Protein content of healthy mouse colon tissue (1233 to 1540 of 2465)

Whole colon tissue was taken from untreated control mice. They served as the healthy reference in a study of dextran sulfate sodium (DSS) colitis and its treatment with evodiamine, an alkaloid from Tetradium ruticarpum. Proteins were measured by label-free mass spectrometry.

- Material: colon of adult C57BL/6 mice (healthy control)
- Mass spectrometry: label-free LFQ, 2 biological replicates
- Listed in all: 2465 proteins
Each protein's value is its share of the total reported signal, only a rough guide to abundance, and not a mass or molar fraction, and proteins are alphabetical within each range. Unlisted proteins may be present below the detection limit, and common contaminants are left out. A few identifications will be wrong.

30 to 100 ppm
- Abcd3 – ATP-binding cassette sub-family D member 3 [P55096]
- Acad8 – Isobutyryl-CoA dehydrogenase, mitochondrial [Q9D7B6]
- Acad9 – Complex I assembly factor ACAD9, mitochondrial [Q8JZN5]
- Acss1 – Acetyl-coenzyme A synthetase 2-like, mitochondrial [Q99NB1]
- Acy1 – Aminoacylase-1 [Q99JW2]
- Add3 – Gamma-adducin [Q9QYB5]
- Adsl – Adenylosuccinate lyase [P54822]
- Adss2 – Adenylosuccinate synthetase isozyme 2 [P46664]
- Afg3l2 – Mitochondrial inner membrane m-AAA protease component AFG3L2 [Q8JZQ2]
- Ahnak2 [F7CVJ5]
- Ahsa1 – Activator of 90 kDa heat shock protein ATPase homolog 1 [Q8BK64]
- Ahsg – Alpha-2-HS-glycoprotein [P29699]
- Akr1b10 – aldose reductase [Q8BIV6]
- Alad – Delta-aminolevulinic acid dehydratase [P10518]
- Aldh16a1 – Aldehyde dehydrogenase family 16 member A1 [Q571I9]
- Aldh6a1 – Methylmalonate-semialdehyde/malonate-semialdehyde dehydrogenase [acylating], mitochondrial [Q9EQ20]
- Anp32e – Acidic leucine-rich nuclear phosphoprotein 32 family member E [P97822]
- Apex1 – DNA repair nuclease/redox regulator APEX1 [P28352]
- Apmap – Adipocyte plasma membrane-associated protein [Q9D7N9]
- Apoe – Apolipoprotein E [P08226]
- Apool – MICOS complex subunit Mic27 [Q78IK4]
- Aprt – Adenine phosphoribosyltransferase [P08030]
- Arhgdib – Rho GDP-dissociation inhibitor 2 [Q61599]
- Atp1b3 – Sodium/potassium-transporting ATPase subunit beta-3 [P97370]
- Atp6v0d1 – V-type proton ATPase subunit d 1 [P51863]
- Bag3 – BAG family molecular chaperone regulator 3 [Q9JLV1]
- Bcl2l14 – Apoptosis facilitator Bcl-2-like protein 14 [Q9CPT0]
- Blmh – Bleomycin hydrolase [Q8R016]
- Blvrb – Flavin reductase (NADPH) [Q923D2]
- Bphl – Serine hydrolase BPHL [Q8R164]
- Brk1 – Protein BRICK1 [Q91VR8]
- Btf3 – Transcription factor BTF3 [Q64152]
- Bub3 – Mitotic checkpoint protein BUB3 [Q9WVA3]
- C1galt1c1 – C1GALT1-specific chaperone 1 [Q9JMG2]
- Cad – Multifunctional protein CAD [B2RQC6]
- Capns1 – Calpain small subunit 1 [O88456]
- Caprin1 – Caprin-1 [Q60865]
- Casp7 – Caspase-7 [P97864]
- Casp8 – Caspase-8 [O89110]
- Cast – Calpastatin [P51125]
- Cbr2 – Carbonyl reductase [NADPH] 2 [P08074]
- Ccar2 – Cell cycle and apoptosis regulator protein 2 [Q8VDP4]
- Ccdc47 – PAT complex subunit CCDC47 [Q9D024]
- Cd38 – ADP-ribosyl cyclase/cyclic ADP-ribose hydrolase 1 [P56528]
- Cdh13 – Cadherin-13 [Q9WTR5]
- Cdipt – CDP-diacylglycerol--inositol 3-phosphatidyltransferase [Q8VDP6]
- Cdv3 – Protein CDV3 [Q4VAA2]
- Cel – Bile salt-activated lipase [Q64285]
- Ces2e – Pyrethroid hydrolase Ces2e [Q8BK48]
- Cgn – Cingulin [P59242]
- Chmp1a – Charged multivesicular body protein 1a [Q921W0]
- Chmp3 – Charged multivesicular body protein 3 [Q9CQ10]
- Cisd3 – CDGSH iron-sulfur domain-containing protein 3, mitochondrial [B1AR13]
- Clpp – ATP-dependent Clp protease proteolytic subunit, mitochondrial [O88696]
- Cnn3 – Calponin-3 [Q9DAW9]
- Comt – Catechol O-methyltransferase [O88587]
- Copg2 – Coatomer subunit gamma-2 [Q9QXK3]
- Cops2 – COP9 signalosome complex subunit 2 [P61202]
- Cops3 – COP9 signalosome complex subunit 3 [O88543]
- Cpa1 – Carboxypeptidase A1 [Q7TPZ8]
- Cpd – Carboxypeptidase D [O89001]
- Cpne3 – Copine-3 [Q8BT60]
- Cpt2 – Carnitine O-palmitoyltransferase 2, mitochondrial [P52825]
- Crip2 – Cysteine-rich protein 2 [Q9DCT8]
- Cryab – Alpha-crystallin B chain [P23927]
- Csde1 – Cold shock domain-containing protein E1 [Q91W50]
- Ctbp2 – C-terminal-binding protein 2 [P56546]
- Cth – Cystathionine gamma-lyase [Q8VCN5]
- Ctrb1 – Chymotrypsinogen B [Q9CR35]
- Ctrl – Chymopasin [Q9ER05]
- Ctsa – Lysosomal protective protein [P16675]
- Ctsc – Dipeptidyl peptidase 1 [P97821]
- Ctss – Cathepsin S [O70370]
- Cygb – Cytoglobin [Q9CX80]
- Cyp2c65 – unspecific monooxygenase [Q148B1]
- Dag1 – Dystroglycan 1 [Q62165]
- Dazap1 – DAZ-associated protein 1 [Q9JII5]
- Dbnl – Drebrin-like protein [Q62418]
- Dctn1 – Dynactin subunit 1 [O08788]
- Dek – Protein DEK [Q7TNV0]
- Dhrs1 – Dehydrogenase/reductase SDR family member 1 [Q99L04]
- Dlg1 – Disks large homolog 1 [Q811D0]
- Dmd – Dystrophin [P11531]
- Dnm1l – Dynamin-1-like protein [Q8K1M6]
- Dpt – Dermatopontin [Q9QZZ6]
- Dync1i2 – Cytoplasmic dynein 1 intermediate chain 2 [O88487]
- Eif1a/Eif1ax – Eukaryotic translation initiation factor 1A [Q60872]
- Eif1b/Eif1 – Eukaryotic translation initiation factor 1b [Q9CXU9]
- Eif3d – Eukaryotic translation initiation factor 3 subunit D [O70194]
- Eif3g – Eukaryotic translation initiation factor 3 subunit G [Q9Z1D1]
- Eif3h – Eukaryotic translation initiation factor 3 subunit H [Q91WK2]
- Eif3j1/Eif3j2 – Eukaryotic translation initiation factor 3 subunit J-A [Q3UGC7]
- Eif3k – Eukaryotic translation initiation factor 3 subunit K [Q9DBZ5]
- Eif3m – Eukaryotic translation initiation factor 3 subunit M [Q99JX4]
- Eif4g2 – Eukaryotic translation initiation factor 4 gamma 2 [Q62448]
- Emd – Emerin [O08579]
- Eml4 – Echinoderm microtubule-associated protein-like 4 [Q3UMY5]
- Endod1 – Endonuclease domain-containing 1 protein [Q8C522]
- Entpd2 – Ectonucleoside triphosphate diphosphohydrolase 2 [O55026]
- Erh – Enhancer of rudimentary homolog [P84089]
- Esyt2 – Extended synaptotagmin-2 [Q3TZZ7]
- F13a1 – Coagulation factor XIII A chain [Q8BH61]
- Farsa – Phenylalanine--tRNA ligase alpha subunit [Q8C0C7]
- Fblim1 – Filamin-binding LIM protein 1 [Q71FD7]
- Fbln5 – Fibulin-5 [Q9WVH9]
- Fgb – Fibrinogen beta chain [Q8K0E8]
- Fkbp11 – Peptidyl-prolyl cis-trans isomerase FKBP11 [Q9D1M7]
- Galm – Galactose mutarotase [Q8K157]
- Galnt12 – Polypeptide N-acetylgalactosaminyltransferase 12 [Q8BGT9]
- Galnt3 – Polypeptide N-acetylgalactosaminyltransferase 3 [P70419]
- Gcn1 – Stalled ribosome sensor GCN1 [E9PVA8]
- Get3 – ATPase GET3 [O54984]
- Gls – Glutaminase kidney isoform, mitochondrial [D3Z7P3]
- Gmfb – Glia maturation factor beta [Q9CQI3]
- Gnao1 – Guanine nucleotide-binding protein G(o) subunit alpha [P18872]
- Gnas – Guanine nucleotide-binding protein G(s) subunit alpha isoforms short [P63094]
- Gnpnat1 – Glucosamine 6-phosphate N-acetyltransferase [Q9JK38]
- Golgb1 – Golgin B1 [E9QAH1]
- Grn – Granulins [Q544Y8]
- Gspt1/Gspt2 – Eukaryotic peptide chain release factor GTP-binding subunit ERF3A [Q8R050]
- Gsta3 – Glutathione S-transferase A3 [P30115]
- Gstt2 – Glutathione S-transferase theta-2 [Q61133]
- Hexa – Beta-hexosaminidase subunit alpha [P29416]
- Hibadh – 3-hydroxyisobutyrate dehydrogenase, mitochondrial [Q99L13]
- Hibch – 3-hydroxyisobutyryl-CoA hydrolase, mitochondrial [Q8QZS1]
- Hid1 – Protein HID1 [Q8R1F6]
- Hint2 – Adenosine 5'-monophosphoramidase HINT2 [Q9D0S9]
- Hnrnph1 – Heterogeneous nuclear ribonucleoprotein H [O35737]
- Hnrnpr – Heterogeneous nuclear ribonucleoprotein Q [Q8VHM5]
- Hsd3b3 – 3 beta-hydroxysteroid dehydrogenase/Delta 5-->4-isomerase type 3 [P26150]
- Hspa2 – Heat shock-related 70 kDa protein 2 [P17156]
- Hspb7 – Heat shock protein beta-7 [P35385]
- Hsph1 – Heat shock protein 105 kDa [Q61699]
- Iars2 – Isoleucine--tRNA ligase, mitochondrial [Q8BIJ6]
- Ide – Insulin-degrading enzyme [Q9JHR7]
- Idi1 – Isopentenyl-diphosphate Delta-isomerase 1 [P58044]
- Igf2r – Cation-independent mannose-6-phosphate receptor [Q07113]
- Ighg2b – Immunoglobulin heavy constant gamma 2B [P01867]
- Igkv6-17 – Immunoglobulin kappa chain variable 6-17 [P01633]
- Ilf2 – Interleukin enhancer-binding factor 2 [Q9CXY6]
- Ist1 – IST1 homolog [Q9CX00]
- Itga7 – Integrin alpha-7 [Q61738]
- Itgav – Integrin alpha-V [P43406]
- Kpna1/Kpna6 – Importin subunit alpha-5 [Q60960]
- Kras – GTPase KRas [P32883]
- L1cam – Neural cell adhesion molecule L1 [P11627]
- Lama2 – Laminin subunit alpha-2 [Q60675]
- Lims2 – LIM and senescent cell antigen-like-containing domain protein 2 [Q91XD2]
- Lrba – Lipopolysaccharide-responsive and beige-like anchor protein [Q9ESE1]
- Ltbp4 – Latent-transforming growth factor beta-binding protein 4 [Q8K4G1]
- Magt1 – Dolichyl-diphosphooligosaccharide--protein glycosyltransferase subunit MAGT1 [Q9CQY5]
- Man2a1 – Alpha-mannosidase 2 [P27046]
- Marcks – Myristoylated alanine-rich C-kinase substrate [P26645]
- Mars1 – Methionine--tRNA ligase, cytoplasmic [Q68FL6]
- Mccc1 – Methylcrotonoyl-CoA carboxylase subunit alpha, mitochondrial [Q99MR8]
- Mgst1 – Microsomal glutathione S-transferase 1 [Q91VS7]
- Misp – Mitotic interactor and substrate of PLK1 [Q9D279]
- Mmut – Methylmalonyl-CoA mutase, mitochondrial [P16332]
- Mpc2 – Mitochondrial pyruvate carrier 2 [Q9D023]
- Mt1 – Metallothionein [Q3U340]
- Mta2 – Metastasis-associated protein MTA2 [Q9R190]
- Mtdh – Protein LYRIC [Q80WJ7]
- Mthfd1l – Monofunctional C1-tetrahydrofolate synthase, mitochondrial [Q3V3R1]
- Mtnd5 – NADH-ubiquinone oxidoreductase chain 5 [P03921]
- Mtpn – Myotrophin [P62774]
- Muc13 – Mucin-13 [P19467]
- Mug1 – Murinoglobulin-1 [P28665]
- Mustn1 – Musculoskeletal embryonic nuclear protein 1 [Q99JI1]
- Myg1 – MYG1 exonuclease [Q9JK81]
- Myo7b – Unconventional myosin-VIIb [Q99MZ6]
- Naxd – ATP-dependent (S)-NAD(P)H-hydrate dehydratase [Q9CZ42]
- Ncam1 – Neural cell adhesion molecule 1 [P13595]
- Ndrg2 – Protein NDRG2 [Q9QYG0]
- Ndufb8 – NADH dehydrogenase [ubiquinone] 1 beta subcomplex subunit 8, mitochondrial [Q9D6J5]
- Ndufb9 – NADH dehydrogenase [ubiquinone] 1 beta subcomplex subunit 9 [Q9CQJ8]
- Nid2 – Nidogen-2 [O88322]
- Nit1 – Deaminated glutathione amidase [Q8VDK1]
- Nnt – NAD(P) transhydrogenase, mitochondrial [Q61941]
- Nop58 – Nucleolar protein 58 [Q6DFW4]
- Npc2 – NPC intracellular cholesterol transporter 2 [Q9Z0J0]
- Nptn – Neuroplastin [P97300]
- Nqo1 – NAD(P)H dehydrogenase [quinone] 1 [Q64669]
- Nrdc – Nardilysin [Q8BHG1]
- Nt5c3a – Cytosolic 5'-nucleotidase 3A [Q9D020]
- Nudc – Nuclear migration protein nudC [O35685]
- Oas1a – 2'-5'-oligoadenylate synthase 1A [P11928]
- Opa1 – Dynamin-like GTPase OPA1, mitochondrial [P58281]
- Ostc – Oligosaccharyltransferase complex subunit OSTC [Q78XF5]
- Oxsr1 – Serine/threonine-protein kinase OSR1 [Q6P9R2]
- Pabpc4 – Polyadenylate-binding protein [A3KFU5]
- Pabpn1 – Polyadenylate-binding protein 2 [Q8CCS6]
- Pafah1b3 – Platelet-activating factor acetylhydrolase IB subunit alpha1 [Q61205]
- Papss1 – Bifunctional 3'-phosphoadenosine 5'-phosphosulfate synthase 1 [Q60967]
- Pcmt1 – Protein-L-isoaspartate(D-aspartate) O-methyltransferase [P23506]
- Pcp4l1 – Purkinje cell protein 4-like protein 1 [Q6W8Q3]
- Pdcd10 – Programmed cell death protein 10 [Q8VE70]
- Pdcd4 – Programmed cell death protein 4 [Q61823]
- Pdlim4 – PDZ and LIM domain protein 4 [P70271]
- Pdxk – Pyridoxal kinase [Q8K183]
- Picalm – Phosphatidylinositol-binding clathrin assembly protein [Q7M6Y3]
- Pklr – Pyruvate kinase PKLR [P53657]
- Plcb3 – 1-phosphatidylinositol 4,5-bisphosphate phosphodiesterase beta-3 [P51432]
- Plcd1 – 1-phosphatidylinositol 4,5-bisphosphate phosphodiesterase delta-1 [Q8R3B1]
- Pnliprp1 – Inactive pancreatic lipase-related protein 1 [Q5BKQ4]
- Pof1b – Protein POF1B [Q8K4L4]
- Pon3 – Serum paraoxonase/lactonase 3 [Q62087]
- Ppa2 – Inorganic pyrophosphatase 2, mitochondrial [Q91VM9]
- Ppp1r14a – Protein phosphatase 1 regulatory subunit 14A [Q91VC7]
- Ppp1r7 – Protein phosphatase 1 regulatory subunit 7 [Q3UM45]
- Ppp3ca/Ppp3cb/Ppp3cc – Protein phosphatase 3 catalytic subunit alpha [P63328]
- Ppp5c – Serine/threonine-protein phosphatase 5 [Q60676]
- Prkca – Protein kinase C alpha type [P20444]
- Prkcd – Protein kinase C delta type [P28867]
- Psmb10 – Proteasome subunit beta type-10 [O35955]
- Psmb2 – Proteasome subunit beta type-2 [Q9R1P3]
- Psmb9 – Proteasome subunit beta type-9 [P28076]
- Psmd5 – 26S proteasome non-ATPase regulatory subunit 5 [Q8BJY1]
- Ptgr3 – Prostaglandin reductase-3 [Q8BGC4]
- Ptgs1 – Prostaglandin G/H synthase 1 [P22437]
- Ptpa – Serine/threonine-protein phosphatase 2A activator [P58389]
- Ptpn11 – Tyrosine-protein phosphatase non-receptor type 11 [P35235]
- Purb – Transcriptional regulator protein Pur-beta [O35295]
- Pycr2 – Pyrroline-5-carboxylate reductase 2 [Q922Q4]
- Rab25 – Ras-related protein Rab-25 [Q9WTL2]
- Rab5a – Ras-related protein Rab-5A [Q9CQD1]
- Rac2 – Ras-related C3 botulinum toxin substrate 2 [Q05144]
- Rbm14 – RNA-binding protein 14 [Q8C2Q3]
- Rbm39 – RNA-binding protein 39 [Q8VH51]
- Rep15 – Rab15 effector protein [Q9D7T1]
- Rexo2 – Oligoribonuclease, mitochondrial [Q9D8S4]
- Rhog – Rho-related GTP-binding protein RhoG [P84096]
- Rnase1 – Ribonuclease pancreatic [P00683]
- Rnf213 – E3 ubiquitin-protein ligase RNF213 [E9Q555]
- Rock2 – Rho-associated protein kinase 2 [P70336]
- Rps15 – Small ribosomal subunit protein uS19 [P62843]
- S100a14 – Protein S100-A14 [Q9D2Q8]
- Sae1 – SUMO-activating enzyme subunit 1 [Q9R1T2]
- Safb/Safb2 – Scaffold attachment factor B1 [D3YXK2]
- Sap18 – Histone deacetylase complex subunit SAP18 [O55128]
- Scamp1 – Secretory carrier-associated membrane protein 1 [Q8K021]
- Scarb2 – Lysosome membrane protein 2 [O35114]
- Scpep1 – Retinoid-inducible serine carboxypeptidase [Q920A5]
- Sec11a – Signal peptidase complex catalytic subunit SEC11A [Q9R0P6]
- Sec22b – Vesicle-trafficking protein SEC22b [O08547]
- Sec24c – Sec24 related gene family, member C (S. cerevisiae) [Q8CGF4]
- Sec24d – SEC24 homolog D, COPII coat complex component [Q6NXL1]
- Septin5 – Septin-5 [Q9Z2Q6]
- Septin8 – Septin-8 [Q8CHH9]
- Serpina1a/Serpina1c – Alpha-1-antitrypsin 1-1 [P07758]
- Serpinc1 – Antithrombin-III [P32261]
- Sf3a3 – Splicing factor 3A subunit 3 [Q9D554]
- Sf3b1 – Splicing factor 3B subunit 1 [Q99NB9]
- Sfxn3 – Sideroflexin-3 [Q91V61]
- Sgcd – Delta-sarcoglycan [P82347]
- Sgta – Small glutamine-rich tetratricopeptide repeat-containing protein alpha [Q8BJU0]
- Sh3bgrl2 – SH3 domain-binding glutamic acid-rich-like protein 2 [Q8BG73]
- Sh3glb1 – Endophilin-B1 [Q9JK48]
- Slc25a20 – Mitochondrial carnitine/acylcarnitine carrier protein [Q9Z2Z6]
- Slc25a35 – Solute carrier family 25 member 35 [Q5SWT3]
- Slc35a1 – CMP-sialic acid transporter [Q61420]
- Slc3a2 – Amino acid transporter heavy chain SLC3A2 [P10852]
- Smc1a – Structural maintenance of chromosomes protein 1A [Q9CU62]
- Smu1 – WD40 repeat-containing protein SMU1 [Q3UKJ7]
- Sncg – Gamma-synuclein [Q9Z0F7]
- Snrpa1 – U2 small nuclear ribonucleoprotein A' [P57784]
- Snrpd1 – Small nuclear ribonucleoprotein Sm D1 [P62315]
- Snu13 – NHP2-like protein 1 [Q9D0T1]
- Snx12 – Sorting nexin-12 [O70493]
- Srsf5 – Serine/arginine-rich splicing factor 5 [O35326]
- St3gal6 – Type 2 lactosamine alpha-2,3-sialyltransferase [Q8VIB3]
- Stard10 – START domain-containing protein 10 [Q9JMD3]
- Stx7 – Syntaxin-7 [O70439]
- Sub1 – Activated RNA polymerase II transcriptional coactivator p15 [P11031]
- Syne2 – Nesprin-2 [Q6ZWQ0]
- Tbcb – Tubulin-folding cofactor B [Q9D1E6]
- Tfrc – Transferrin receptor protein 1 [Q62351]
- Thrap3 – Thyroid hormone receptor-associated protein 3 [Q569Z6]
- Timm50 – Mitochondrial import inner membrane translocase subunit TIM50 [Q9D880]
- Tinagl1 – Tubulointerstitial nephritis antigen-like [Q99JR5]
- Tjp2 – Tight junction protein 2 [Q9Z0U1]
- Tmed4 – Transmembrane emp24 domain-containing protein 4 [Q8R1V4]
- Tmem254 – Transmembrane protein 254 [P0DN89]
- Tmem33 – Transmembrane protein 33 [Q9CR67]
- Tmem43 – Transmembrane protein 43 [Q9DBS1]
- Tmod3 – Tropomodulin-3 [Q9JHJ0]
- Tmx1 – Thioredoxin-related transmembrane protein 1 [Q8VBT0]
- Tnpo1/Tnpo2 – Transportin-1 [Q8BFY9]
- Tor1aip1 – Torsin-1A-interacting protein 1 [Q921T2]
- Tpp2 – Tripeptidyl-peptidase 2 [Q64514]
- Tradd – Tumor necrosis factor receptor type 1-associated DEATH domain protein [Q3U0V2]
- Tram1 – Translocating chain-associated membrane protein 1 [Q91V04]
- Ttc38 – Tetratricopeptide repeat protein 38 [A3KMP2]
- Ttc39a – Tetratricopeptide repeat protein 39A [A2ACP1]
- Tubb2b – Tubulin beta-2B chain [Q9CWF2]
- Txn2 – Thioredoxin, mitochondrial [P97493]
- Txndc12 – Thioredoxin domain-containing protein 12 [Q9CQU0]
- Ube2i – SUMO-conjugating enzyme UBC9 [P63280]
- Ube2k – Ubiquitin-conjugating enzyme E2 K [P61087]
- Ufc1 – Ubiquitin-fold modifier-conjugating enzyme 1 [Q9CR09]
- Upf1 – Regulator of nonsense transcripts 1 [Q9EPU0]
- Usp14 – Ubiquitin carboxyl-terminal hydrolase 14 [Q9JMA1]
- Usp9x – Ubiquitin carboxyl-terminal hydrolase 9X [P70398]
- Utrn – Utrophin [O08614]
- Vbp1 – Prefoldin subunit 3 [P61759]
- Vps26a – Vacuolar protein sorting-associated protein 26A [P40336]
- Vps4b – Vacuolar protein sorting-associated protein 4B [P46467]
- Vwa8 – von Willebrand factor A domain-containing protein 8 [Q8CC88]
- Xpnpep1 – Xaa-Pro aminopeptidase 1 [Q6P1B1]